## CELE_Y38E10A.22 Armadillo-type protein in Caenorhabditis elegans

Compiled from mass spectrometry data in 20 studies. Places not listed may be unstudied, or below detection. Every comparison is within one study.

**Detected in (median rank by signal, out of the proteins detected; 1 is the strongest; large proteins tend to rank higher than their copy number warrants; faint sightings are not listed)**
whole animal; #1100 of 4300 (3 studies, 970 to 1200)
whole organism; #1200 of 4100 (6 studies, 480 to 1600)
young adult; #1300 of 5200 (2 studies, 1200 to 1500)
embryo; #840 of 1900 (1 study)
gonad; #980 of 2500 (1 study)
whole body; #1600 of 4900 (6 studies, 750 to 2900)
larva; #2200 of 3300 (1 study)

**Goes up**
whole adult C. elegans worms; day 15 vs day 1 of adulthood, wild type: 1.6-fold (n=4)

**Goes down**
whole adult C. elegans worms; daf-2(e1370) vs wild type, both at day 15 of adulthood: 2.4-fold (n=4)

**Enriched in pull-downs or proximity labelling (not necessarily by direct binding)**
streptavidin pull-downs from Caenorhabditis elegans worms; UFD-3 TurboID pull-down vs no TurboID control: 8.3-fold (n=3)

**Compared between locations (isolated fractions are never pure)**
Caenorhabditis elegans; gonad vs intestine, tissue pooled from five worms: 4.1-fold higher (n=4)